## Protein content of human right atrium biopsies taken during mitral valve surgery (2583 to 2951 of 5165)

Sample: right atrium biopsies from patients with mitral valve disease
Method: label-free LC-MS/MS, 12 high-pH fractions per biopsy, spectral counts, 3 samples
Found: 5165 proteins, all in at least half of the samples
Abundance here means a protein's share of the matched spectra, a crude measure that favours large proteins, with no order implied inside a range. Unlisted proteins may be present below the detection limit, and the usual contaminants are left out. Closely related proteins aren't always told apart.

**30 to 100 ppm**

| gene name | protein id | protein name |
| --- | --- | --- |
| AARS2 | Q5JTZ9 | Alanine--tRNA ligase, mitochondrial |
| AASDHPPT | Q9NRN7 | L-aminoadipate-semialdehyde dehydrogenase-phosphopantetheinyl transferase |
| ABCB8 | Q9NUT2 | Mitochondrial potassium channel ATP-binding subunit |
| ABCD2 | Q9UBJ2 | ATP-binding cassette sub-family D member 2 |
| ABCF3 | Q9NUQ8 | ATP-binding cassette sub-family F member 3 |
| ABHD16A | O95870 | Phosphatidylserine lipase ABHD16A |
| ABI2 | Q9NYB9 | Abl interactor 2 |
| ACIN1 | Q9UKV3 | Apoptotic chromatin condensation inducer in the nucleus |
| ACOT11 | Q8WXI4 | Acyl-coenzyme A thioesterase 11 |
| ACOT7 | O00154 | Cytosolic acyl coenzyme A thioester hydrolase |
| AGFG1 | P52594 | Arf-GAP domain and FG repeat-containing protein 1 |
| AGO2 | Q9UKV8 | Protein argonaute-2 |
| AIDA | Q96BJ3 | Axin interactor, dorsalization-associated protein |
| AKAP9 | Q99996 | A-kinase anchor protein 9 |
| AKT1 | P31749 | RAC-alpha serine/threonine-protein kinase |
| AKT1S1 | Q96B36 | Proline-rich AKT1 substrate 1 |
| ANKMY2 | Q8IV38 | Ankyrin repeat and MYND domain-containing protein 2 |
| AP1G1 | O43747 | AP-1 complex subunit gamma-1 |
| AP3M1 | Q9Y2T2 | AP-3 complex subunit mu-1 |
| APIP | Q96GX9 | Methylthioribulose-1-phosphate dehydratase |
| APLP2 | Q06481 | Amyloid beta precursor like protein 2 |
| ARFGAP1 | Q8N6T3 | ADP-ribosylation factor GTPase-activating protein 1 |
| ARHGAP35 | Q9NRY4 | Rho GTPase-activating protein 35 |
| ARHGAP5 | Q13017 | Rho GTPase-activating protein 5 |
| ARHGEF17 | Q96PE2 | Rho guanine nucleotide exchange factor 17 |
| ARHGEF2 | Q92974 | Rho guanine nucleotide exchange factor 2 |
| ARHGEF6 | Q15052 | Rho guanine nucleotide exchange factor 6 |
| ARIH1 | Q9Y4X5 | E3 ubiquitin-protein ligase ARIH1 |
| ART3 | Q13508 | Ecto-ADP-ribosyltransferase 3 |
| AS3MT | Q9HBK9 | Arsenite methyltransferase |
| ATG16L1 | Q676U5 | Autophagy-related protein 16-1 |
| ATP13A1 | Q9HD20 | Endoplasmic reticulum transmembrane helix translocase |
| ATXN10 | Q9UBB4 | Ataxin-10 |
| B3GLCT | Q6Y288 | Beta-1,3-glucosyltransferase |
| BAG5 | Q9UL15 | BAG family molecular chaperone regulator 5 |
| BCS1L | Q9Y276 | Mitochondrial chaperone BCS1 |
| BRCC3 | P46736 | Lys-63-specific deubiquitinase BRCC36 |
| BRK1 | Q8WUW1 | Protein BRICK1 |
| BTF3L4 | Q96K17 | Transcription factor BTF3 homolog 4 |
| CADPS | Q9ULU8 | Calcium-dependent secretion activator 1 |
| CAMK2G | Q13555 | Calcium/calmodulin-dependent protein kinase type II subunit gamma |
| CAPS | Q13938 | Calcyphosin |
| CCAR1 | Q8IX12 | Cell division cycle and apoptosis regulator protein 1 |
| CCDC43 | Q96MW1 | Coiled-coil domain-containing protein 43 |
| CD44 | P16070 | CD44 antigen |
| CD55 | P08174 | Complement decay-accelerating factor |
| CD9 | P21926 | CD9 antigen |
| CD93 | Q9NPY3 | Complement component C1q receptor |
| CDH19 | Q9H159 | Cadherin-19 |
| CDK5 | Q00535 | Cyclin-dependent kinase 5 |
| CDKN1B | P46527 | Cyclin-dependent kinase inhibitor 1B |
| CDS2 | O95674 | Phosphatidate cytidylyltransferase 2 |
| CEFIP | Q711Q0 | Cardiac-enriched FHL2-interacting protein |
| CEP170 | Q5SW79 | Centrosomal protein of 170 kDa |
| CFHR5 | Q9BXR6 | Complement factor H-related protein 5 |
| CHID1 | Q9BWS9 | Chitinase domain-containing protein 1 |
| CHMP6 | Q96FZ7 | Charged multivesicular body protein 6 |
| CISD2 | Q8N5K1 | CDGSH iron-sulfur domain-containing protein 2 |
| CLEC14A | Q86T13 | C-type lectin domain family 14 member A |
| CNN2 | Q99439 | Calponin-2 |
| CNRIP1 | Q96F85 | CB1 cannabinoid receptor-interacting protein 1 |
| COMMD9 | Q9P000 | COMM domain-containing protein 9 |
| COPG2 | Q9UBF2 | Coatomer subunit gamma-2 |
| COPZ1 | P61923 | Coatomer subunit zeta-1 |
| COQ10A | Q96MF6 | Coenzyme Q-binding protein COQ10 homolog A, mitochondrial |
| COX19 | Q49B96 | Cytochrome c oxidase assembly protein COX19 |
| COX6A2 | Q02221 | Cytochrome c oxidase subunit 6A2, mitochondrial |
| COX7A2L | O14548 | Cytochrome c oxidase subunit 7A2-like, mitochondrial |
| CPOX | P36551 | Oxygen-dependent coproporphyrinogen-III oxidase, mitochondrial |
| CPQ | Q9Y646 | Carboxypeptidase Q |
| CRYZL1 | O95825 | Quinone oxidoreductase-like protein 1 |
| CSDC2 | Q9Y534 | Cold shock domain-containing protein C2 |
| CSNK2A2 | P19784 | Casein kinase II subunit alpha' |
| CSRP2 | Q16527 | Cysteine and glycine-rich protein 2 |
| CSTF2 | P33240 | Cleavage stimulation factor subunit 2 |
| CTSG | P08311 | Cathepsin G |
| CTSZ | Q9UBR2 | Cathepsin Z |
| CUX1 | Q13948 | Protein CASP |
| CYBRD1 | Q53TN4 | Plasma membrane ascorbate-dependent reductase CYBRD1 |
| DAZAP1 | Q96EP5 | DAZ-associated protein 1 |
| DCPS | Q96C86 | m7GpppX diphosphatase |
| DCTN5 | Q9BTE1 | Dynactin subunit 5 |
| DCTN6 | O00399 | Dynactin subunit 6 |
| DCUN1D1 | Q96GG9 | DCN1-like protein 1 |
| DDX23 | Q9BUQ8 | Probable ATP-dependent RNA helicase DDX23 |
| DENND10 | Q8TCE6 | DENN domain-containing protein 10 |
| DHRS7 | Q9Y394 | Dehydrogenase/reductase SDR family member 7 |
| DIP2C | Q9Y2E4 | Disco-interacting protein 2 homolog C |
| DMAC2L | Q99766 | ATP synthase subunit s, mitochondrial |
| DMPK | Q09013 | Myotonin-protein kinase |
| DMTN | Q08495 | Dematin |
| DNAJC10 | Q8IXB1 | DnaJ homolog subfamily C member 10 |
| DOCK7 | Q96N67 | Dedicator of cytokinesis protein 7 |
| DPP9 | Q86TI2 | Dipeptidyl peptidase 9 |
| DPY30 | Q9C005 | Protein dpy-30 homolog |
| DYNC1I1 | O14576 | Cytoplasmic dynein 1 intermediate chain 1 |
| DYNLRB1 | Q9NP97 | Dynein light chain roadblock-type 1 |
| ECE1 | P42892 | Endothelin-converting enzyme 1 |
| ECHDC2 | Q86YB7 | Enoyl-CoA hydratase domain-containing protein 2, mitochondrial |
| EDC4 | Q6P2E9 | Enhancer of mRNA-decapping protein 4 |
| EGLN1 | Q9GZT9 | Egl nine homolog 1 |
| EIF2B3 | Q9NR50 | Translation initiation factor eIF2B subunit gamma |
| EIF4E3 | Q8N5X7 | Eukaryotic translation initiation factor 4E type 3 |
| ELMO2 | Q96JJ3 | Engulfment and cell motility protein 2 |
| EML4 | Q9HC35 | Echinoderm microtubule-associated protein-like 4 |
| EPM2AIP1 | Q7L775 | EPM2A-interacting protein 1 |
| EPS8 | Q12929 | Epidermal growth factor receptor kinase substrate 8 |
| ERGIC3 | Q9Y282 | Endoplasmic reticulum-Golgi intermediate compartment protein 3 |
| ERLEC1 | Q96DZ1 | Endoplasmic reticulum lectin 1 |
| ETHE1 | O95571 | Persulfide dioxygenase ETHE1, mitochondrial |
| EWSR1 | Q01844 | RNA-binding protein EWS |
| F10 | P00742 | Coagulation factor X |
| F11 | P03951 | Coagulation factor XI |
| FAM3C | Q92520 | Protein FAM3C |
| FAM98A | Q8NCA5 | Protein FAM98A |
| FMR1 | Q06787 | Fragile X messenger ribonucleoprotein 1 |
| FNBP1 | Q96RU3 | Formin-binding protein 1 |
| FRY | Q5TBA9 | Protein furry homolog |
| FTL | P02792 | Ferritin light chain |
| FTO | Q9C0B1 | Alpha-ketoglutarate-dependent dioxygenase FTO |
| FUS | P35637 | RNA-binding protein FUS |
| GATC | O43716 | Glutamyl-tRNA(Gln) amidotransferase subunit C, mitochondrial |
| GBF1 | Q92538 | Golgi-specific brefeldin A-resistance guanine nucleotide exchange factor 1 |
| GCLM | P48507 | Glutamate--cysteine ligase regulatory subunit |
| GFPT1 | Q06210 | Glutamine--fructose-6-phosphate aminotransferase [isomerizing] 1 |
| GGPS1 | O95749 | Geranylgeranyl pyrophosphate synthase |
| GHITM | Q9H3K2 | Growth hormone-inducible transmembrane protein |
| GIMAP1 | Q8WWP7 | GTPase IMAP family member 1 |
| GIPC1 | O14908 | PDZ domain-containing protein GIPC1 |
| GMDS | O60547 | GDP-mannose 4,6 dehydratase |
| GMPPA | Q96IJ6 | Mannose-1-phosphate guanylyltransferase regulatory subunit alpha |
| GNB5 | O14775 | Guanine nucleotide-binding protein subunit beta-5 |
| GNPDA2 | Q8TDQ7 | Glucosamine-6-phosphate deaminase 2 |
| GOPC | Q9HD26 | Golgi-associated PDZ and coiled-coil motif-containing protein |
| GORASP2 | Q9H8Y8 | Golgi reassembly-stacking protein 2 |
| GPHN | Q9NQX3 | Gephyrin |
| GSTM1 | P09488 | Glutathione S-transferase Mu 1 |
| HBS1L | Q9Y450 | HBS1-like protein |
| HEXB | P07686 | Beta-hexosaminidase subunit beta |
| HIP1R | O75146 | Huntingtin-interacting protein 1-related protein |
| HMGN1 | P05114 | Non-histone chromosomal protein HMG-14 |
| HPCAL1 | P37235 | Hippocalcin-like protein 1 |
| HRAS | P01112 | GTPase HRas |
| IFIT1 | P09914 | Antiviral innate immune response effector IFIT1 |
| IGF2BP2 | Q9Y6M1 | Insulin-like growth factor 2 mRNA-binding protein 2 |
| IGHV2-5 | P01817 | Immunoglobulin heavy variable 2-5 |
| IGHV4-28 | A0A0C4DH34 | Immunoglobulin heavy variable 4-28 |
| IGHV5-51 | A0A0C4DH38 | Immunoglobulin heavy variable 5-51 |
| IGKV1-6 | A0A0C4DH72 | Immunoglobulin kappa variable 1-6 |
| IGLV1-51 | P01701 | Immunoglobulin lambda variable 1-51 |
| IGSF8 | Q969P0 | Immunoglobulin superfamily member 8 |
| INPP5A | Q14642 | Inositol polyphosphate-5-phosphatase A |
| IQGAP2 | Q13576 | Ras GTPase-activating-like protein IQGAP2 |
| ISCA1 | Q9BUE6 | Iron-sulfur cluster assembly 1 homolog, mitochondrial |
| ITGAM | P11215 | Integrin alpha-M |
| ITGB2 | P05107 | Integrin beta-2 |
| ITPR1 | Q14643 | Inositol 1,4,5-trisphosphate-gated calcium channel ITPR1 |
| JCHAIN | P01591 | Immunoglobulin J chain |
| JMJD7 | P0C870 | Bifunctional peptidase and (3S)-lysyl hydroxylase JMJD7 |
| JPT2 | Q9H910 | Jupiter microtubule associated homolog 2 |
| KLHL31 | Q9H511 | Kelch-like protein 31 |
| KPNA3 | O00505 | Importin subunit alpha-4 |
| L3HYPDH | Q96EM0 | Trans-3-hydroxy-L-proline dehydratase |
| LEMD2 | Q8NC56 | LEM domain-containing protein 2 |
| LIMD1 | Q9UGP4 | LIM domain-containing protein 1 |
| LIN7A | O14910 | Protein lin-7 homolog A |
| LRRC57 | Q8N9N7 | Leucine-rich repeat-containing protein 57 |
| LRSAM1 | Q6UWE0 | E3 ubiquitin-protein ligase LRSAM1 |
| LSM12 | Q3MHD2 | Protein LSM12 |
| LSM7 | Q9UK45 | U6 snRNA-associated Sm-like protein LSm7 |
| LSS | P48449 | Lanosterol synthase |
| LUZP1 | Q86V48 | Leucine zipper protein 1 |
| LZTFL1 | Q9NQ48 | Leucine zipper transcription factor-like protein 1 |
| M6PR | P20645 | Cation-dependent mannose-6-phosphate receptor |
| MAN2C1 | Q9NTJ4 | Alpha-mannosidase 2C1 |
| MAP1LC3B2 | A6NCE7 | Microtubule-associated protein 1 light chain 3 beta 2 |
| MAPK9 | P45984 | Mitogen-activated protein kinase 9 |
| MAPKAPK3 | Q16644 | MAP kinase-activated protein kinase 3 |
| MCAT | Q8IVS2 | Malonyl-CoA-acyl carrier protein transacylase, mitochondrial |
| MCTS1 | Q9ULC4 | Malignant T-cell-amplified sequence 1 |
| MCUR1 | Q96AQ8 | Mitochondrial calcium uniporter regulator 1 |
| MDP1 | Q86V88 | Magnesium-dependent phosphatase 1 |
| MFAP2 | P55001 | Microfibrillar-associated protein 2 |
| MFAP4 | P55083 | Microfibril-associated glycoprotein 4 |
| MGMT | P16455 | Methylated-DNA--protein-cysteine methyltransferase |
| Mgu | P10746 | Uroporphyrinogen-III synthase |
| MICOS10 | Q5TGZ0 | MICOS complex subunit MIC10 |
| MINDY1 | Q8N5J2 | Ubiquitin carboxyl-terminal hydrolase MINDY-1 |
| MMRN2 | Q9H8L6 | Multimerin-2 |
| MOB4 | Q9Y3A3 | MOB-like protein phocein |
| MOCS1 | Q9NZB8 | Molybdenum cofactor biosynthesis protein 1 |
| MOGS | Q13724 | Mannosyl-oligosaccharide glucosidase |
| MPO | P05164 | Myeloperoxidase |
| MRPL21 | Q7Z2W9 | Large ribosomal subunit protein bL21m |
| MRPL32 | Q9BYC8 | Large ribosomal subunit protein bL32m |
| MRPL4 | Q9BYD3 | Large ribosomal subunit protein uL4m |
| MRPL49 | Q13405 | Large ribosomal subunit protein mL49 |
| MRPL53 | Q96EL3 | Large ribosomal subunit protein mL53 |
| MRPL55 | Q7Z7F7 | Large ribosomal subunit protein mL55 |
| MRPS12 | O15235 | Small ribosomal subunit protein uS12m |
| MRPS17 | Q9Y2R5 | Small ribosomal subunit protein uS17m |
| MRPS2 | Q9Y399 | Small ribosomal subunit protein uS2m |
| MST1 | P26927 | Hepatocyte growth factor-like protein |
| MTOR | P42345 | Serine/threonine-protein kinase mTOR |
| MTRF1L | Q9UGC7 | Peptide chain release factor 1-like, mitochondrial |
| MYH7B | A7E2Y1 | Myosin-7B |
| MYO1B | O43795 | Unconventional myosin-Ib |
| MYOC | Q99972 | Myocilin |
| NCAM2 | O15394 | Neural cell adhesion molecule 2 |
| NCK2 | O43639 | Cytoplasmic protein NCK2 |
| NCLN | Q969V3 | BOS complex subunit NCLN |
| NDUFAF1 | Q9Y375 | Complex I intermediate-associated protein 30, mitochondrial |
| NDUFAF8 | A1L188 | NADH dehydrogenase [ubiquinone] 1 alpha subcomplex assembly factor 8 |
| NDUFB2 | O95178 | NADH dehydrogenase [ubiquinone] 1 beta subcomplex subunit 2, mitochondrial |
| NEFL | P07196 | Neurofilament light polypeptide |
| NEMF | O60524 | Ribosome quality control complex subunit NEMF |
| NIF3L1 | Q9GZT8 | NIF3-like protein 1 |
| NRBP1 | Q9UHY1 | Nuclear receptor-binding protein |
| NTMT1 | Q9BV86 | N-terminal Xaa-Pro-Lys N-methyltransferase 1 |
| NUDT14 | O95848 | Uridine diphosphate glucose pyrophosphatase NUDT14 |
| NUDT19 | A8MXV4 | Acyl-coenzyme A diphosphatase NUDT19 |
| NUDT5 | Q9UKK9 | ADP-sugar pyrophosphatase |
| NUFIP2 | Q7Z417 | FMR1-interacting protein NUFIP2 |
| NUMB | P49757 | Protein numb homolog |
| NUP54 | Q7Z3B4 | Nucleoporin p54 |
| NUP62 | P37198 | Nuclear pore glycoprotein p62 |
| NUP98 | P52948 | Nuclear pore complex protein Nup98-Nup96 |
| PABPN1 | Q86U42 | Polyadenylate-binding protein 2 |
| PAFAH1B3 | Q15102 | Platelet-activating factor acetylhydrolase IB subunit alpha1 |
| PAM16 | Q9Y3D7 | Mitochondrial import inner membrane translocase subunit TIM16 |
| PAXX | Q9BUH6 | Protein PAXX |
| PDCD10 | Q9BUL8 | Programmed cell death protein 10 |
| PDCD4 | Q53EL6 | Programmed cell death protein 4 |
| PDGFRB | P09619 | Platelet-derived growth factor receptor beta |
| PDIA5 | Q14554 | Protein disulfide-isomerase A5 |
| PFDN4 | Q9NQP4 | Prefoldin subunit 4 |
| PHYH | O14832 | Phytanoyl-CoA dioxygenase, peroxisomal |
| PHYKPL | Q8IUZ5 | 5-phosphohydroxy-L-lysine phospho-lyase |
| PICK1 | Q9NRD5 | PRKCA-binding protein |
| PLCB3 | Q01970 | 1-phosphatidylinositol 4,5-bisphosphate phosphodiesterase beta-3 |
| PLCXD3 | Q63HM9 | PI-PLC X domain-containing protein 3 |
| POFUT1 | Q9H488 | GDP-fucose protein O-fucosyltransferase 1 |
| POLDIP2 | Q9Y2S7 | Polymerase delta-interacting protein 2 |
| POPDC1 | Q8NE79 | Popeye domain-containing protein 1 |
| PPCS | Q9HAB8 | Phosphopantothenate--cysteine ligase |
| PPIE | Q9UNP9 | Peptidyl-prolyl cis-trans isomerase E |
| PPIH | O43447 | Peptidyl-prolyl cis-trans isomerase H |
| PPM1G | O15355 | Protein phosphatase 1G |
| PPM1K | Q8N3J5 | Protein phosphatase Mn(2+)-dependent 1K |
| PPOX | P50336 | Protoporphyrinogen oxidase |
| PPP6R3 | Q5H9R7 | Serine/threonine-protein phosphatase 6 regulatory subunit 3 |
| PPTC7 | Q8NI37 | Protein phosphatase PTC7 homolog |
| PRRC1 | Q96M27 | Protein PRRC1 |
| PTGIS | Q16647 | Prostacyclin synthase |
| PTPN1 | P18031 | Tyrosine-protein phosphatase non-receptor type 1 |
| PTPN12 | Q05209 | Tyrosine-protein phosphatase non-receptor type 12 |
| PTPRM | P28827 | Receptor-type tyrosine-protein phosphatase mu |
| PTRH2 | Q9Y3E5 | Peptidyl-tRNA hydrolase 2, mitochondrial |
| QNG1 | Q5T6V5 | Queuosine 5'-phosphate N-glycosylase/hydrolase |
| QRSL1 | Q9H0R6 | Glutamyl-tRNA(Gln) amidotransferase subunit A, mitochondrial |
| RAB11FIP5 | Q9BXF6 | Rab11 family-interacting protein 5 |
| RAB23 | Q9ULC3 | Ras-related protein Rab-23 |
| RAB34 | Q9BZG1 | Ras-related protein Rab-34 |
| RAB3A | P20336 | Ras-related protein Rab-3A |
| RAB8B | Q92930 | Ras-related protein Rab-8B |
| RAF1 | P04049 | RAF proto-oncogene serine/threonine-protein kinase |
| RALA | P11233 | Ras-related protein Ral-A |
| RANBP1 | P43487 | Ran-specific GTPase-activating protein |
| RANBP3 | Q9H6Z4 | Ran-binding protein 3 |
| RAP1A | P62834 | Ras-related protein Rap-1A |
| RAP1GDS1 | P52306 | Rap1 GTPase-GDP dissociation stimulator 1 |
| RBBP9 | O75884 | Serine hydrolase RBBP9 |
| RBM25 | P49756 | RNA-binding protein 25 |
| RBM4 | Q9BWF3 | RNA-binding protein 4 |
| RBPMS | Q93062 | RNA-binding protein with multiple splicing |
| RCHY1 | Q96PM5 | RING finger and CHY zinc finger domain-containing protein 1 |
| RMDN3 | Q96TC7 | Regulator of microtubule dynamics protein 3 |
| RNF123 | Q5XPI4 | E3 ubiquitin-protein ligase RNF123 |
| RNF214 | Q8ND24 | RING finger protein 214 |
| RPIA | P49247 | Ribose-5-phosphate isomerase |
| RPL36A | P83881 | Large ribosomal subunit protein eL42 |
| RPL37A | P61513 | Large ribosomal subunit protein eL43 |
| RPRD1B | Q9NQG5 | Regulation of nuclear pre-mRNA domain-containing protein 1B |
| RPTOR | Q8N122 | Regulatory-associated protein of mTOR |
| S100B | P04271 | Protein S100-B |
| SAR1B | Q9Y6B6 | Small COPII coat GTPase SAR1B |
| SCN5A | Q14524 | Sodium channel protein type 5 subunit alpha |
| SCRIB | Q14160 | Protein scribble homolog |
| SDF2L1 | Q9HCN8 | Stromal cell-derived factor 2-like protein 1 |
| SDHAF4 | Q5VUM1 | Succinate dehydrogenase assembly factor 4, mitochondrial |
| SEC62 | Q99442 | Translocation protein SEC62 |
| SELENOP | P49908 | Selenoprotein P |
| SELENOW | P63302 | Selenoprotein W |
| SERPINA5 | P05154 | Plasma serine protease inhibitor |
| SIRT2 | Q8IXJ6 | NAD-dependent protein deacetylase sirtuin-2 |
| SKIC2 | Q15477 | Superkiller complex protein 2 |
| SLC16A7 | O60669 | Monocarboxylate transporter 2 |
| SLC25A6 | P12236 | ADP/ATP translocase 3 |
| SMCHD1 | A6NHR9 | Structural maintenance of chromosomes flexible hinge domain-containing protein 1 |
| SMIM20 | Q8N5G0 | Small integral membrane protein 20 |
| SNRPD1 | P62314 | Small nuclear ribonucleoprotein Sm D1 |
| SNRPGP15 | A8MWD9 | Putative small nuclear ribonucleoprotein G-like protein 15 |
| SNX27 | Q96L92 | Sorting nexin-27 |
| SPAG7 | O75391 | Sperm-associated antigen 7 |
| SPARC | P09486 | SPARC |
| SPARCL1 | Q14515 | SPARC-like protein 1 |
| SPCS2 | Q15005 | Signal peptidase complex subunit 2 |
| SRM | P19623 | Spermidine synthase |
| SRRM2 | Q9UQ35 | Serine/arginine repetitive matrix protein 2 |
| SRSF6 | Q13247 | Serine/arginine-rich splicing factor 6 |
| SSC5D | A1L4H1 | Soluble scavenger receptor cysteine-rich domain-containing protein SSC5D |
| STAU1 | O95793 | Double-stranded RNA-binding protein Staufen homolog 1 |
| STING1 | Q86WV6 | Stimulator of interferon genes protein |
| STX17 | P56962 | Syntaxin-17 |
| STX18 | Q9P2W9 | Syntaxin-18 |
| STX4 | Q12846 | Syntaxin-4 |
| SUN2 | Q9UH99 | SUN domain-containing protein 2 |
| SYN1 | P17600 | Synapsin-1 |
| SYNC | Q9H7C4 | Syncoilin |
| SYNJ1 | O43426 | Synaptojanin-1 |
| SYNRG | Q9UMZ2 | Synergin gamma |
| TACC1 | O75410 | Transforming acidic coiled-coil-containing protein 1 |
| TAF15 | Q92804 | TATA-binding protein-associated factor 2N |
| TAOK3 | Q9H2K8 | Serine/threonine-protein kinase TAO3 |
| TAPBP | O15533 | Tapasin |
| TBC1D13 | Q9NVG8 | TBC1 domain family member 13 |
| TBC1D15 | Q8TC07 | TBC1 domain family member 15 |
| TBC1D17 | Q9HA65 | TBC1 domain family member 17 |
| TESC | Q96BS2 | Calcineurin B homologous protein 3 |
| THSD4 | Q6ZMP0 | Thrombospondin type-1 domain-containing protein 4 |
| THYN1 | Q9P016 | Thymocyte nuclear protein 1 |
| TIAL1 | Q01085 | Nucleolysin TIAR |
| TIMM29 | Q9BSF4 | Mitochondrial import inner membrane translocase subunit Tim29 |
| TMEM245 | Q9H330 | Transmembrane protein 245 |
| TMEM65 | Q6PI78 | Transmembrane protein 65 |
| TMX3 | Q96JJ7 | Protein disulfide-isomerase TMX3 |
| TOMM40 | O96008 | Mitochondrial import receptor subunit TOM40 homolog |
| TOMM6 | Q96B49 | Mitochondrial import receptor subunit TOM6 homolog |
| TPMT | P51580 | Thiopurine S-methyltransferase |
| TRAK1 | Q9UPV9 | Trafficking kinesin-binding protein 1 |
| TRAPPC11 | Q7Z392 | Trafficking protein particle complex subunit 11 |
| TRIM32 | Q13049 | E3 ubiquitin-protein ligase TRIM32 |
| TRIM63 | Q969Q1 | E3 ubiquitin-protein ligase TRIM63 |
| TRMT112 | Q9UI30 | Multifunctional methyltransferase subunit TRM112-like protein |
| TRNT1 | Q96Q11 | CCA tRNA nucleotidyltransferase 1, mitochondrial |
| TSC22D4 | Q9Y3Q8 | TSC22 domain family protein 4 |
| TTC38 | Q5R3I4 | Tetratricopeptide repeat protein 38 |
| TUBG1 | P23258 | Tubulin gamma-1 chain |
| TXNDC12 | O95881 | Thioredoxin domain-containing protein 12 |
| UBA5 | Q9GZZ9 | Ubiquitin-like modifier-activating enzyme 5 |
| UBE2I | P63279 | SUMO-conjugating enzyme UBC9 |
| UBE4B | O95155 | Ubiquitin conjugation factor E4 B |
| UBFD1 | O14562 | Ubiquitin domain-containing protein UBFD1 |
| UBL4A | P11441 | Ubiquitin-like protein 4A |
| UBL5 | Q9BZL1 | Ubiquitin-like protein 5 |
| UQCC6 | Q69YU5 | Ubiquinol-cytochrome c reductase complex assembly factor 6 |
| USP24 | Q9UPU5 | Ubiquitin carboxyl-terminal hydrolase 24 |
| VAC14 | Q08AM6 | Protein VAC14 homolog |
| VPS16 | Q9H269 | Vacuolar protein sorting-associated protein 16 homolog |
| VPS18 | Q9P253 | Vacuolar protein sorting-associated protein 18 homolog |
| VPS26B | Q4G0F5 | Vacuolar protein sorting-associated protein 26B |
| VPS53 | Q5VIR6 | Vacuolar protein sorting-associated protein 53 homolog |
| WASF2 | Q9Y6W5 | Actin-binding protein WASF2 |
| XPO7 | Q9UIA9 | Exportin-7 |
| YKT6 | O15498 | Synaptobrevin homolog YKT6 |
| YLPM1 | P49750 | YLP motif-containing protein 1 |
| ZFR | Q96KR1 | Zinc finger RNA-binding protein |
| ZFYVE16 | Q7Z3T8 | Zinc finger FYVE domain-containing protein 16 |
| ZZEF1 | O43149 | Zinc finger ZZ-type and EF-hand domain-containing protein 1 |